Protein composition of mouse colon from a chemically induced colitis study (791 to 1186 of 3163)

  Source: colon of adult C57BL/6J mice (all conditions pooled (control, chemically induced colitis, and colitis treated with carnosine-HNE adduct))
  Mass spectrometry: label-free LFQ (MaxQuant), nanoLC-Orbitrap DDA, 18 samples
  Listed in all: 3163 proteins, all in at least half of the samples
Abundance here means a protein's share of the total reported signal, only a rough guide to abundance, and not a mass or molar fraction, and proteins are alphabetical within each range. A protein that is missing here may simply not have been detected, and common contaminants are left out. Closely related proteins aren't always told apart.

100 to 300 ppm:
  Aars1 [Q8BGQ7]
  Abat [P61922]
  Abce1 [P61222]
  Acaa1a/Acaa1b [Q921H8]
  Acat2 [Q8CAY6]
  Akr1b8 [P45377]
  Aldh1l1 [Q8R0Y6]
  Anp32a [O35381]
  Ap1g1 [P22892]
  Ap2m1 [P84091]
  Apeh [Q8R146]
  Apmap [Q9D7N9]
  Arf6 [P62331]
  Arfgef2 [A2A5R2]
  Arl1 [P61211]
  Atp2b4 [Q6Q477]
  Bcap31 [Q61335]
  Bsg [P18572]
  Camk2d [Q6PHZ2]
  Cat [P24270]
  Cbs [Q91WT9]
  Cbx3 [P23198]
  Cd177 [Q8R2S8]
  Ces1c [P23953]
  Ces1d [Q8VCT4]
  Cfb [P04186]
  Cfl2 [P45591]
  Clic4 [Q9QYB1]
  Cmas [Q99KK2]
  Col18a1 [P39061]
  Col6a5 [A6H584]
  Cstdc5 [Q497J0]
  Cyfip1 [Q7TMB8]
  Dnaja2 [Q9QYJ0]
  Dnajb11 [Q99KV1]
  Dnm1l [Q8K1M6]
  Eci1 [P42125]
  Eftud2 [O08810]
  Eif3e [P60229]
  Eif3i [Q9QZD9]
  Eif3j1/Eif3j2 [Q3UGC7]
  Eif4a3 [Q91VC3]
  Eif6 [O55135]
  Elavl1 [P70372]
  F2 [P19221]
  FAM120A [Q6A0A9]
  Fbln1 [Q08879]
  Fkbp2 [P45878]
  Fus [P56959]
  G3bp1 [P97855]
  Gart [Q64737]
  Gatd3 [Q9D172]
  Gcn1 [E9PVA8]
  Glod4 [Q9CPV4]
  Glrx [Q9QUH0]
  Gna11 [P21278]
  Gpx1 [P11352]
  Gspt1 [Q8R050]
  Hdgf [P51859]
  Hmgcl [P38060]
  Hprt1 [P00493]
  Hsd17b11 [Q9EQ06]
  Hsph1 [Q61699]
  Iars1 [Q8BU30]
  Ighg/Ighg2a [P01863]
  Ighg2b [A0A075B5P3]
  Itga6 [Q61739]
  Kars1 [Q99MN1]
  Lima1 [Q9ERG0]
  Lims1 [A0A0R4J005]
  Lmnb2 [P21619]
  Lypla1 [P97823]
  Lyz2 [P08905]
  Map2k1 [P31938]
  Mapre1 [Q61166]
  Mat2a [Q3THS6]
  Matr3 [Q8K310]
  Mcpt4 [Q3UN88]
  Mlec [Q6ZQI3]
  Mmut [P16332]
  Mogs [Q80UM7]
  Mpi [Q924M7]
  Mpst [Q99J99]
  Mtarc2 [Q922Q1]
  Myo7b [Q99MZ6]
  Ndrg1 [Q62433]
  Ndufa13 [Q9ERS2]
  Ndufa4 [Q62425]
  Nedd4 [P46935]
  Nid2 [O88322]
  Nipsnap1 [O55125]
  Nucb1 [Q02819]
  Ociad2 [Q9D8W7]
  Pcbp2 [Q61990]
  Pcca [Q91ZA3]
  Pccb [Q99MN9]
  Pck2 [Q8BH04]
  Pdcd6 [P12815]
  Pgls [Q9CQ60]
  Phgdh [Q61753]
  Pof1b [Q8K4L4]
  Ppif [Q99KR7]
  Prep [Q9QUR6]
  Prkar2a [P12367]
  Psma5 [Q9Z2U1]
  Psmb2 [Q9R1P3]
  Psmb5 [O55234]
  Psmb6 [Q60692]
  Psmc3 [O88685]
  Psmc4 [P54775]
  Psmc6 [P62334]
  Psmd12 [Q9D8W5]
  Psmd7 [P26516]
  Ptgr1 [Q91YR9]
  Rab10 [P61027]
  Rab1b [Q9D1G1]
  Rpl35a [O55142]
  Rpl37a [P61514]
  Rplp2 [P99027]
  Rps29 [P62274]
  Rtn4 [Q99P72]
  S100a11 [P50543]
  Scp2 [P32020]
  Sec22b [O08547]
  Sec23a [Q01405]
  Septin9 [Q80UG5]
  Serpina3n [Q91WP6]
  Serpinb5 [P70124]
  Sf3b3 [Q921M3]
  Shmt1 [P50431]
  Slc25a1 [Q8JZU2]
  Snrpd3 [P62320]
  Sorbs2 [Q3UTJ2]
  Srsf1 [Q6PDM2]
  Ssr4 [Q62186]
  St13 [Q99L47]
  St6galnac6 [Q9JM95]
  Sult1a1 [E9QNL5]
  Surf4 [Q64310]
  Tm9sf4 [Q8BH24]
  Tmpo [Q61029]
  Tnpo1 [Q8BFY9]
  Ttr [P07309]
  Tubb6 [Q922F4]
  Twf1 [Q91YR1]
  Txnl1 [Q8CDN6]
  U2af2 [P26369]
  Ube2d3 [P61079]
  Ugt2b34 [Q8K154]
  Upf1 [Q9EPU0]
  Uqcrq [Q9CQ69]
  Uso1 [Q9Z1Z0]
  Xpo1 [Q6P5F9]
  Yars1 [Q91WQ3]

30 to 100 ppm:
  Aacs [Q9D2R0]
  Abcd3 [P55096]
  Abracl [Q4KML4]
  Acad9 [Q8JZN5]
  Acot2 [Q9QYR9]
  Acox1 [Q9R0H0]
  Acsm3 [Q3UNX5]
  Acss1 [Q99NB1]
  Actg2 [P63268]
  Add1 [Q9QYC0]
  Adsl [P54822]
  Aimp1 [P31230]
  Akr1c12 [Q9JLI0]
  Akr1c14 [Q91WT7]
  Akr1c19 [G3X9Y6]
  Aldh16a1 [Q571I9]
  Aldh18a1 [Q9Z110]
  Aldh3a2 [P47740]
  Aldh6a1 [Q9EQ20]
  Alyref [O08583]
  Anp32b [Q9EST5]
  Ap2a1 [P17426]
  Apex1 [P28352]
  Apoa4 [P06728]
  Apoh [Q01339]
  Apool [Q78IK4]
  Aprt [P08030]
  Arf5 [P84084]
  Atl3 [Q91YH5]
  Atp5f1e [P56382]
  Atp5mk [Q78IK2]
  Blvra [Q9CY64]
  Blvrb [Q923D2]
  C1qbp [O35658]
  Calu [O35887]
  Caprin1 [Q60865]
  Cavin3 [Q91VJ2]
  Cd38 [P56528]
  Cdc37 [Q61081]
  Ces2c [Q91WG0]
  Ces2e [Q8BK48]
  Chchd3 [Q9CRB9]
  Chd4 [Q6PDQ2]
  Clint1 [Q99KN9]
  Clu [Q06890]
  Cnbp [P53996]
  Cope [O89079]
  Cpt1a [P97742]
  Cryab [P23927]
  Cse1l [Q9ERK4]
  Csnk2a1 [Q60737]
  Ctsa [P16675]
  Ctsz [Q9WUU7]
  Cyb5b [Q9CQX2]
  Cyrib [Q921M7]
  Dbnl [Q62418]
  Dctn1 [O08788]
  Dctn2 [Q99KJ8]
  Ddx17 [Q501J6]
  Ddx21 [Q9JIK5]
  Ddx6 [P54823]
  Dhx15 [O35286]
  Dnajc3 [Q91YW3]
  Dpt [Q9QZZ6]
  Dsg2 [O55111]
  Dusp3 [Q9D7X3]
  Dync1i2 [O88487]
  Ech1 [O35459]
  Efhd2 [Q9D8Y0]
  Eif2s2 [Q99L45]
  Eif3f [Q9DCH4]
  Eif3h [Q91WK2]
  Eif3m [Q99JX4]
  Eml2 [Q7TNG5]
  Ephx1 [Q9D379]
  Erap1 [Q9EQH2]
  Ergic1 [Q9DC16]
  Ermp1 [Q3UVK0]
  Erp29 [P57759]
  Etf1 [Q8BWY3]
  Etfdh [Q921G7]
  Ewsr1 [Q61545]
  Fabp2 [P55050]
  Farsb [Q9WUA2]
  Fbln5 [Q9WVH9]
  Fis1 [Q9CQ92]
  Flii [Q9JJ28]
  Gbp2 [Q9Z0E6]
  Gcc2 [Q8CHG3]
  Glul [P15105]
  Gm20441 [G3UYJ7]
  Gmps [Q3THK7]
  Gnpnat1 [Q9JK38]
  Golgb1 [E9PVZ8]
  Golph3l [Q8R088]
  Gorasp2 [Q99JX3]
  Gpd1l [Q3ULJ0]
  Gss [P51855]
  Gstm5 [P48774]
  Guk1 [E9Q7K1]
  Hdac1 [O09106]
  Hexb [P20060]
  Hibadh [Q99L13]
  Hid1 [Q8R1F6]
  Hnrnpa0 [Q9CX86]
  Hnrnph2 [P70333]
  Hp1bp3 [Q3TEA8]
  Hsd17b4 [P51660]
  Iars2 [Q8BIJ6]
  Ighv1-31 [A0A075B5V1]
  Impa1 [O55023]
  Ipo7 [Q9EPL8]
  Itgam [P05555]
  Itih2 [Q61703]
  Itpa [Q9D892]
  Kank2 [Q8BX02]
  Lasp1 [Q61792]
  Lbr [Q3U9G9]
  Lcn2 [P11672]
  Lgals3bp [Q07797]
  Lims2 [Q91XD2]
  Lonp1 [Q8CGK3]
  Lrp1 [Q91ZX7]
  Maob [Q8BW75]
  Map4 [P27546]
  Mars1 [Q68FL6]
  Mcam [Q8R2Y2]
  Mcu [Q3UMR5]
  Mgst1 [Q91VS7]
  Mrc1 [Q61830]
  Muc13 [P19467]
  Mydgf [Q9CPT4]
  Naga [Q9QWR8]
  Nap1l1 [P28656]
  Nap1l4 [Q78ZA7]
  Nckap1 [P28660]
  Ndrg2 [Q9QYG0]
  Ndufa11 [Q9D8B4]
  Ndufa12 [Q7TMF3]
  Ndufa6 [Q9CQZ5]
  Ndufb10 [Q9DCS9]
  Ndufb4 [Q9CQC7]
  Ndufb9 [Q9CQJ8]
  Ndufs7 [Q9DC70]
  Ndufv2 [Q9D6J6]
  Niban2 [Q8R1F1]
  Nit2 [Q9JHW2]
  Nme1 [P15532]
  Nop56 [Q9D6Z1]
  Nop58 [Q6DFW4]
  Nsf [P46460]
  Nsfl1c [Q9CZ44]
  Opa1 [P58281]
  Pafah1b1 [P63005]
  Pafah1b3 [Q61205]
  Paics [Q9DCL9]
  Pak2 [Q8CIN4]
  Pcmt1 [P23506]
  Pdcd4 [Q61823]
  Pdlim5 [Q8CI51]
  Pdxk [Q8K183]
  Pepd [Q11136]
  Pfas [Q5SUR0]
  Pglyrp1 [O88593]
  Pgp [Q8CHP8]
  Pitpna [P53810]
  Plbd1 [Q8VCI0]
  Plcb3 [P51432]
  Plin3 [Q9DBG5]
  Ppa2 [Q91VM9]
  Ppp1r14a [Q91VC7]
  Ppp5c [Q60676]
  Prps1 [Q9D7G0]
  Prrc1 [Q3UPH1]
  Psmc1 [P62192]
  Psmd14 [O35593]
  Psmd6 [Q99JI4]
  Ptma [P26350]
  Ptpn6 [P29351]
  Pura [P42669]
  Purb [O35295]
  Pycard [Q9EPB4]
  Q91V76, Ester hydrolase C11orf54 homolog
  Rab18 [P35293]
  Rab3d [P35276]
  Rac2 [Q05144]
  Raly [Q64012]
  Ranbp2 [Q9ERU9]
  Rap1b [Q99JI6]
  Rbbp4 [Q60972]
  Rbbp7 [Q60973]
  Rbmxl1 [Q91VM5]
  Rcc2 [Q8BK67]
  Reg4 [Q9D8G5]
  Rhog [P84096]
  Rnpep [Q8VCT3]
  Rpl22l1 [Q9D7S7]
  Rpl29 [P47915]
  Rpl39 [P62892]
  Rplp1 [P47955]
  Rtn3 [Q9ES97]
  Ruvbl1 [P60122]
  S100a10 [P08207]
  Samm50 [Q8BGH2]
  Scfd1 [Q8BRF7]
  Sdf2l1 [Q9ESP1]
  Sdhc [Q9CZB0]
  Sec23ip [Q6NZC7]
  Sec24c [G3X972]
  Sec24d [Q6NXL1]
  Sec61b [Q9CQS8]
  Septin11 [Q8C1B7]
  Sf3b1 [Q99NB9]
  Sfxn3 [Q91V61]
  Sh3bgrl3 [Q91VW3]
  Shmt2 [Q9CZN7]
  Slc3a2 [P10852]
  Snrpd2 [P62317]
  Snrpe [P62305]
  Snx5 [Q9D8U8]
  Sord [Q64442]
  Spcs2 [Q9CYN2]
  Srrt [Q99MR6]
  Srsf2 [Q62093]
  Stat3 [P42227]
  Sub1 [P11031]
  Sumo2 [P61957]
  Tfrc [Q62351]
  Tmed2 [Q9R0Q3]
  Tmed7 [E9Q7G1]
  Tmt1a [Q8C6B0]
  Tomm40 [Q9QYA2]
  Tppp3 [Q9CRB6]
  Txndc17 [Q9CQM5]
  Ube2v1 [Q9CZY3]
  Ube2v2 [Q9D2M8]
  Ufm1 [P61961]
  Uqcr10 [Q8R1I1]
  Usp14 [Q9JMA1]
  Vapa [Q9WV55]
  Vps29 [Q9QZ88]
  Xpnpep1 [Q6P1B1]